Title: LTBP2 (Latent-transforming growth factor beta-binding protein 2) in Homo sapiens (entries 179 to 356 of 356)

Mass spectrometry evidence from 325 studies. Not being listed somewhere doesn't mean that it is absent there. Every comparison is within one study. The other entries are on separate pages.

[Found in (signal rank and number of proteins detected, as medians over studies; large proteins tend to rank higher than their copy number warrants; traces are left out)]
  embryonic stem cells [#6000 of 9000 (1 study)]

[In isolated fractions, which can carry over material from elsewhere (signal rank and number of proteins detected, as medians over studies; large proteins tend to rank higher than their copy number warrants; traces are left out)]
  HUVEC, culture medium [#54 of 3100 (1 study)]
  aorta, anion exchange late peak [#35 of 1200 (1 study)]
  aorta, anion exchange early peak [#36 of 1200 (1 study)]
  mesenchymal stromal cells, extracellular vesicles [#55 of 2200 (1 study)]
  RPE-1 cells, cell-derived extracellular matrix [#42 of 1200 (1 study)]
  PANC-1 cells, culture medium [#50 of 1600 (1 study)]
  adipose-derived stem cells, culture medium [#35 of 700 (1 study)]
  bone marrow mesenchymal stromal cells, culture medium [#68 of 1900 (1 study)]
  aorta, heparin cation exchange peak [#71 of 1900 (1 study)]
  cancer-associated fibroblasts, culture medium [#78 of 2300 (2 studies, 66 to 91)]
  dental pulp stem cells, culture medium [#88 of 2300 (1 study)]
  aortic valve, core matrisome extract [#54 of 740 (1 study)]
  HS-5 cells, culture medium [#89 of 1900 (1 study)]
  stem cells from human exfoliated deciduous teeth, culture medium [#95 of 2100 (1 study)]
  IMR-90 cells, culture medium [#35 of 270 (1 study)]
  osteochondral explant culture medium, culture medium [#46 of 450 (1 study)]
  3D bone model, culture medium [#110 of 2300 (1 study)]
  endometrial stromal cells, culture medium [#58 of 620 (1 study)]
  mesenchymal stem cells, culture medium [#75 of 950 (1 study)]
  dermal fibroblasts, culture medium [#57 of 540 (3 studies, 39 to 240)]
  HBEC34-KT cells, culture medium [#180 of 5000 (1 study)]
  ASC52telo cells, extracellular vesicles [#150 of 3700 (1 study)]
  cardiac progenitor cells, extracellular vesicles [#91 of 1100 (1 study)]
  bone marrow mesenchymal stem cells, culture medium [#80 of 760 (2 studies, 77 to 83)]
  aqueous humor, depleted of abundant proteins [#68 of 530 (1 study)]
  aorta, whole extract [#110 of 1200 (1 study)]
  iPSC-derived cardiac fibroblast matrix, decellularized extracellular matrix [#240 of 5700 (1 study)]
  adipose-derived mesenchymal stromal cells, culture medium [#110 of 870 (4 studies, 52 to 130)]
  fibroblasts, culture medium [#95 of 620 (1 study)]
  palmar fascia, decellularized extracellular matrix [#79 of 430 (1 study)]
  adipocytes, culture medium [#170 of 1600 (1 study)]
  T-47D cells, extracellular vesicles [#120 of 690 (1 study)]
  T24 cells, extracellular matrix [#130 of 880 (1 study)]
  articular cartilage explants, culture medium [#97 of 460 (1 study)]
  H2228 cells, culture medium [#180 of 1300 (1 study)]
  cerebrospinal fluid, extracellular vesicles [#180 of 1300 (1 study)]
  colorectal cancer cell lines, culture medium [#320 of 4100 (1 study)]
  HNSCC cell lines, culture medium [#280 of 3000 (1 study)]
  atherosclerotic plaque, culture medium [#110 of 470 (1 study)]
  lung cancer cell lines, culture medium [#370 of 4100 (1 study)]
  lung fibroblasts, extracellular matrix [#170 of 850 (1 study)]
  amniotic fluid, depleted of abundant proteins (Homo sapiens with Human cytomegalovirus) [#190 of 960 (1 study)]
  amniotic epithelial cells, culture medium [#190 of 890 (1 study)]
  HUVEC, extracellular matrix deposit [#260 of 1700 (1 study)]
  pancreatic stellate cells, culture medium [#310 of 2100 (1 study)]
  amniotic mesenchymal stem cells, culture medium [#210 of 970 (1 study)]
  myotubes, culture medium [#340 of 2500 (1 study)]
  keratinocytes, culture medium [#270 of 1400 (2 studies, 260 to 270)]
  blood plasma, depleted of abundant proteins [#360 of 2200 (2 studies, 260 to 460)]
  SW480 cells, culture medium [#590 of 5100 (1 study)]
  cerebrospinal fluid, bead-enriched fraction [#340 of 1500 (1 study)]
  cancer-associated myofibroblasts, culture medium [#290 of 1000 (1 study)]
  urine, extracellular vesicles [#430 of 1800 (2 studies, 160 to 690)]
  brain microvascular endothelial cells, extracellular vesicles [#480 of 2200 (2 studies, 180 to 790)]
  pancreatic cancer cell lines, culture medium [#740 of 4100 (1 study)]
  HPDE cells, culture medium [#520 of 2000 (1 study)]
  BxPC-3 cells, culture medium [#610 of 2600 (1 study)]
  iPSC-derived astrocytes, culture medium [#680 of 3100 (1 study)]
  engineered vascular tissue, soluble extract [#1100 of 8100 (1 study)]
  engineered vascular tissue, ECM-enriched extract (guanidine) [#1600 of 7800 (1 study)]

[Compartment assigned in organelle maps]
  nucleus (UniProt gives secreted and extracellular space) [NCI-H1568 cells, NCI-H2009 cells, NCI-H727 cells]
  plasma membrane [SGBS preadipocytes]

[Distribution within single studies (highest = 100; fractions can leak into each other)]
  HCC1187 cells 100, BT-549 cells 41, HCC1937 cells 20, HCC70 cells 14, down to SK-BR-3 cells 7
  MDA-MB-157 cells 100, HCC38 cells 38, HCC1143 cells 22, MCF7 cells 17, down to T47D cells 12
  hepatic stellate cells 100, liver sinusoidal endothelial cells 19
  foreskin fibroblasts 100, induced pluripotent stem cells 8, embryoid bodies 8
  foreskin fibroblasts 100, embryoid bodies 47, embryonic stem cells 25
  foreskin fibroblasts 100, embryoid bodies 24, embryonic stem cells 22
  cancer-associated fibroblasts culture medium 100, lung cancer cell lines culture medium 34, colorectal cancer cell lines culture medium 28, pancreatic cancer cell lines culture medium 20
  PANC-1 cells 100, MIA PaCa-2 cells 2, Panc 10.05 cells 1
  NCI-H1975 cells culture medium 100, NCI-H1437 cells culture medium 14, NCI-H23 cells culture medium 11
  gastric tumor stroma 100, gastric tumor tissue immune cells 48, gastric tumor tissue 5
  fractions of aorta: anion exchange early peak 100, anion exchange late peak 80, whole extract 23

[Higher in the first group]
  LPS (24 h) vs untreated, in differentiated polarized monolayers of human ARPE-19 cells: 1.4-fold (n=3)
  osteogenic induction for 14 days vs growth medium (day 0), mock control cells, in human ASC/TERT1 adipose-derived mesenchymal stem cells carrying an empty vector: 3.7-fold (n=3)
  osteogenic induction for 14 days vs growth medium (day 0), control shRNA cells, in human ASC/TERT1 adipose-derived mesenchymal stem cells carrying a control shRNA vector: 2-fold (n=3)
  active MSC-EV preparations vs platelet lysate EV control, in extracellular vesicles from conditioned medium of human bone marrow mesenchymal stromal cells vs extracellular vesicles prepared from unconditioned platelet lysate-supplemented culture medium: 9.9-fold (n=3)
  triple-negative breast tumor vs matched adjacent non-tumor tissue, in surgically resected breast tissue from patients with triple-negative breast cancer: 2-fold (n=9)
  primary colorectal cancer tumour vs normal colon tissue, in formalin-fixed paraffin-embedded tissue from colorectal cancer patients: quantified only in primary tumour (n=16)
  colorectal cancer tumor vs adjacent normal tissue, in colon tissue from colorectal cancer patients: 2.2-fold (n=45)
  colorectal cancer vs adenoma, in colorectal carcinoma tissue vs colorectal adenoma tissue: 1.8-fold (n=30)
  Torin vs DMSO, in cultured human cells (FamC set): 1.4-fold (n=4)
  Torin vs DMSO, in cultured human cells (FamB set): 2.1-fold (n=4)
  embryoid body differentiation vs undifferentiated stem cells, in embryoid bodies differentiated from human H9 embryonic stem cells vs human H9 embryonic stem cells: 1.9-fold (n=3)
  invasive carcinoma vs FOXJ1-negative epithelium, in laser-microdissected epithelial cells from human fallopian tube lesions and high-grade serous carcinoma: 2.8-fold (n=6)
  non-peripartum cardiomyopathy vs healthy donors, in left ventricular myocardium of adult women: 2.4-fold (n=4)
  serum starvation (0.01% FBS, 1 day) vs complete medium, in proliferative early-passage human IMR90 lung fibroblasts: 2.4-fold (n=3)
  iPSC-derived endothelial cells (day 21) vs undifferentiated iPSCs, in human iPSC-derived endothelial cells vs human induced pluripotent stem cells: quantified only in iEC (n=3)
  TGF-β1 (24 h) vs untreated, in culture medium of human kidney PDGFRβ+ mesenchymal cells: 2.4-fold (n=3)
  TGF-β1 (48 h) vs untreated, in culture medium of human kidney PDGFRβ+ mesenchymal cells: 2.8-fold (n=3)
  TGF-β1 (72 h) vs untreated, in culture medium of human kidney PDGFRβ+ mesenchymal cells: 3.7-fold (n=3)
  TGF-β1 (96 h) vs untreated, in culture medium of human kidney PDGFRβ+ mesenchymal cells: 3.2-fold (n=3)
  aortic valve stenosis vs mitral valve regurgitation, in left ventricular myocardial tissue of human adults: 3-fold (n=17)
  hepatocellular carcinoma tumor vs adjacent non-tumor tissue, in liver tissue from patients with hepatocellular carcinoma: 3.8-fold (n=124)
  lymphocyte-rich hepatocellular carcinoma vs adjacent normal tissue, in formalin-fixed paraffin-embedded liver tissue from patients with hepatocellular carcinoma: 10-fold (n=13)
  TGFb vs serum-free medium alone, in human LX2 hepatic stellate cells: 2.8-fold (n=3)
  TGF-β1 vs untreated, in conditioned medium of human LX-2 hepatic stellate cell line: 2.8-fold (n=4)
  TGFb1 (20 ng/ml, 5 h) vs untreated, both with control siRNA, in conditioned medium of immortalized Duchenne muscular dystrophy human myotubes: 5.9-fold (n=3)
  TGFb1 (20 ng/ml, 5 h) vs untreated, both with SETDB1 knockdown, in conditioned medium of immortalized Duchenne muscular dystrophy human myotubes: 5.6-fold (n=3)
  PRLX-93936 (500 nM, 10 h) vs DMSO, in human PANC-1 pancreatic cancer cells: 1.6-fold (n=3)
  acinar cell carcinoma vs normal, in formalin-fixed paraffin-embedded pancreas tissue from people: 5.8-fold (n=9)
  pancreatoblastoma vs normal, in formalin-fixed paraffin-embedded pancreas tissue from people: 10-fold (n=9)
  pancreatic ductal adenocarcinoma vs normal, in formalin-fixed paraffin-embedded pancreas tissue from people: 13-fold (n=9)
  10 µM TCBPA vs DMSO (4 days), in in vitro differentiated human SGBS adipocytes: 1.7-fold (n=4)
  Nutlin-3a (24 h) vs DMSO, in parental cells, in human U2OS osteosarcoma cells: 2.3-fold (n=10)
  Nutlin-3a (24 h) vs DMSO, in RFX7 knock-out cells, in human U2OS osteosarcoma cells: 1.7-fold (n=10)
  Bardoxolone vs DMSO, in human U2OS cells: 1.6-fold (n=4)

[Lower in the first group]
  HSL siRNA knockdown vs control GFP siRNA, in conditioned medium of human adipocytes differentiated in culture from adipose-derived stem cells: 2-fold (n=8)
  adrenocortical tumour vs normal adrenal tissue, in adrenal gland tissue from children: 3.7-fold (n=32)
  SARS-CoV-2 infection vs mock, in primary human brain astrocytes cultured from healthy cortical tissue: 1.4-fold (n=3)
  HIV-1 and SARS-CoV-2 co-infection vs mock, in primary human brain astrocytes cultured from healthy cortical tissue: 1.3-fold (n=3)
  CHIR99021 plus IFN-gamma vs untreated, in concentrated conditioned medium of human bone marrow-derived multipotent stromal cells cultured in serum-free medium: 1.6-fold (n=4)
  50 µM morphine (24 h) vs untreated, in extracellular vesicles released by primary human brain microvascular endothelial cells grown in culture: 2.1-fold (n=3)
  complicated lesion vs atheromatous plaque, in human carotid artery tissue: quantified only in Atheroma (n=5)
  0.1% blood spike-in vs no blood, in cerebrospinal fluid from human donors: 1.7-fold (n=4)
  1% blood spike-in vs no blood, in cerebrospinal fluid from human donors: 5.3-fold (n=4)
  subarachnoid hemorrhage vs control, in cerebrospinal fluid from human patients: 1.8-fold (n=4)
  Torin plus ATR inhibitor vs Torin alone, in cultured human cells (FamC set): 1.4-fold (n=4)
  Torin plus ATR inhibitor vs Torin alone, in cultured human cells (FamB set): 1.5-fold (n=4)
  leader vs follower subpopulation, in conditioned medium of human H1299 leader subpopulation cells vs conditioned medium of human H1299 follower subpopulation cells: 49-fold (n=4)
  conversion into adipocyte-like cells vs non-converted fibroblasts, in normal human dermal fibroblasts cultured in vitro: 4.8-fold (n=6)
  100 µM vemurafenib vs DMSO control (1 h), in cultured human dermal microvascular endothelial cells from foreskin: 1.7-fold (n=3)
  rosiglitazone vs solvent control, in adipocytes differentiated in culture from stromal vascular fraction cells of human subcutaneous adipose tissue: 5.7-fold (n=7)
  HSV-1 infection 36 h vs 0 h, in human gingival fibroblasts cultured in vitro: 1.8-fold (n=3)
  HSV-1 infection 48 h vs 0 h, in human gingival fibroblasts cultured in vitro: 2-fold (n=3)
  HSV-1 infection 72 h vs 0 h, in human gingival fibroblasts cultured in vitro: 1.9-fold (n=3)
  Inflachromene (5 days) vs untreated, in proliferative early-passage human IMR90 lung fibroblasts: 2.8-fold (n=3)
  DMAG-17 (3 days) vs untreated, in proliferative early-passage human IMR90 lung fibroblasts: 1.7-fold (n=3)
  iPSC 201B7 vs parental dermal fibroblasts, in human induced pluripotent stem cells 201B7 vs human dermal fibroblasts HDF1388 in culture: 3.4-fold (n=3)
  aneurysm tissue without thrombus vs control aorta, in infrarenal abdominal aorta tissue from human adults: 4.5-fold (n=5)
  differentiation day 1 (24 h) vs proliferating myoblasts (day -1), in immortalized human KM155C25 skeletal muscle satellite cells: 2.1-fold (n=3)
  differentiation day 2 (48 h) vs proliferating myoblasts (day -1), in immortalized human KM155C25 skeletal muscle satellite cells: 2.2-fold (n=3)
  differentiation day 3 (72 h) vs proliferating myoblasts (day -1), in immortalized human KM155C25 skeletal muscle satellite cells: 1.6-fold (n=3)
  fibrotic uninvolved airways vs non-fibrotic control airways, in airway cells laser-microdissected from human lung tissue sections: 4.3-fold (n=6)
  fibrotic honeycomb airways vs non-fibrotic control airways, in airway cells laser-microdissected from human lung tissue sections: 4.7-fold (n=6)
  large cell carcinoma vs adenocarcinoma, in early-stage non-small cell lung cancer tumours: 1.4-fold (n=22)
  RMC-7977 (24 h) vs DMSO, in human PANC-1 pancreatic cancer cells: 2.2-fold (n=3)
  RMC-7977 (168 h) vs DMSO, in human PANC-1 pancreatic cancer cells: 3.1-fold (n=3)
  SHP099 vs DMSO, in conditioned medium of human pancreatic stellate cells: 2-fold (n=3)
  12 h after enzymatic dissociation vs undissociated monolayer, in human induced pluripotent stem cell-derived retinal pigment epithelium monolayers: 2.5-fold (n=3)
  48 h after enzymatic dissociation vs undissociated monolayer, in human induced pluripotent stem cell-derived retinal pigment epithelium monolayers: 2.2-fold (n=3)
  periprosthetic joint infection vs non-infectious arthroplasty failure, in sonicate fluid from arthroplasty components removed at revision surgery from people: 3.6-fold (n=24)
  MVA infection (4 h) vs mock-infected (4 h), in PMA-differentiated human THP-1 macrophages: 2.4-fold (n=2)
  MVA infection (12 h) vs mock-infected (12 h), in PMA-differentiated human THP-1 macrophages: 3.3-fold (n=2)
  MVA infection with cytosine arabinoside (12 h) vs mock-infected (12 h), in PMA-differentiated human THP-1 macrophages: 3.8-fold (n=2)
  CKD stage 3 vs healthy controls, in urine of adult people: 3.6-fold (n=6)
  CKD stage 5 vs healthy controls, in urine of adult people: 4.4-fold (n=6)
  recipients 4 weeks after transplantation vs donors before transplantation, in urine of people in living kidney transplantation: 2.1-fold (n=23)

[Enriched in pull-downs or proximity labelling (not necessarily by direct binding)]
  3D spheres enriched for cancer stem cells vs adherent 2D culture, in primary high-grade serous ovarian cancer cells derived from patient ascites and cultured ex vivo: 2.3-fold (n=10)

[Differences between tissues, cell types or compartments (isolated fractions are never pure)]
  anion exchange late peak vs protein extract, in guanidine-HCl extracts of thoracic aortic aneurysm tissue from patients: 3.8-fold higher (n=3)
  anion exchange early peak vs protein extract, in guanidine-HCl extracts of thoracic aortic aneurysm tissue from patients: 4.1-fold higher (n=3)
  blood outgrowth endothelial cells vs umbilical vein endothelial cells, both untreated, in Homo sapiens: 2.1-fold higher (n=3)
  CAF secretome vs colorectal cancer cell secretome, in Homo sapiens culture medium: 2.3-fold higher (n=9)
  P1 subpopulation vs unfractionated bulk sEVs, in Homo sapiens cardiac progenitor cells extracellular vesicles: 3.3-fold lower (n=4)
  P2 subpopulation vs unfractionated bulk sEVs, in Homo sapiens cardiac progenitor cells extracellular vesicles: 3.5-fold lower (n=4)
  P3 subpopulation vs unfractionated bulk sEVs, in Homo sapiens cardiac progenitor cells extracellular vesicles: 1.9-fold lower (n=4)
  P3 vs P2 subpopulation, in small extracellular vesicles from human cardiac progenitor cell cultures, SEC-separated: 1.8-fold higher (n=4)
  extracellular vesicles vs input CSF, in Homo sapiens cerebrospinal fluid: 6.3-fold higher (n=2, technical repeats)
  epithelium overlying fibroblastic foci vs IPF alveoli, in laser-capture microdissected formalin-fixed lung tissue from humans: 1.7-fold lower (n=11)
  fibroblastic focus vs adjacent alveoli, in Homo sapiens: 2.9-fold higher (n=6)
  fibroblastic foci vs IPF alveoli, in laser-capture microdissected formalin-fixed lung tissue from humans: 1.5-fold higher (n=12)
  fibroblasts vs iPSCs, in Homo sapiens: 11-fold higher (n=3)
  foreskin fibroblasts vs H9 embryonic stem cells, in Homo sapiens: 4.1-fold higher (n=3)
  foreskin fibroblasts vs HS980 embryonic stem cells, in Homo sapiens: 4.6-fold higher (n=3)
  tumor cell regions vs cancer-associated fibroblast regions, in Homo sapiens: 13-fold lower (n=3)
  hepatic stellate cells vs hepatocytes, in Homo sapiens: quantified only in Stellate cells (n=3)
  extracellular vesicle fraction vs soluble factor fraction, in serum-free conditioned medium of human MRC5 lung fibroblasts: 4.4-fold lower (n=5)
  stroma vs tumor epithelium, in Homo sapiens: 39-fold higher (n=15)
  subacromial bursa vs supraspinatus tendon, in Homo sapiens: 2.3-fold lower (n=7)
  fibroblast-like synoviocytes vs mesenchymal stromal cells, in Homo sapiens: 2.7-fold lower (n=5)

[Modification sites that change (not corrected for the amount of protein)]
  S1395 phosphorylation (Q14767): 2 µM rosiglitazone vs solvent control, in differentiated human SGBS adipocytes at day 12: 26-fold lower (n=4)
  S1395 phosphorylation (Q14767): differentiated adipocytes (solvent) vs preadipocytes, in differentiated human SGBS adipocytes at day 12 vs human SGBS preadipocytes: 8.1-fold higher (n=4)
  S250 phosphorylation (Q14767): DYRK1B-SFB overexpression (doxycycline, 36 h) vs DYRK1B control line, in human RPE1 epithelial cells: 1.8-fold higher (n=2)
  S506 phosphorylation (Q14767): 2 µM rosiglitazone vs solvent control, in differentiated human SGBS adipocytes at day 12: quantified only in solvent (n=4)
  S506 phosphorylation (Q14767): differentiated adipocytes (solvent) vs preadipocytes, in differentiated human SGBS adipocytes at day 12 vs human SGBS preadipocytes: 7.4-fold higher (n=4)
  T509 phosphorylation (Q14767): 2 µM rosiglitazone vs solvent control, in differentiated human SGBS adipocytes at day 12: 55-fold lower (n=4)
  T509 phosphorylation (Q14767): differentiated adipocytes (solvent) vs preadipocytes, in differentiated human SGBS adipocytes at day 12 vs human SGBS preadipocytes: 11-fold higher (n=4)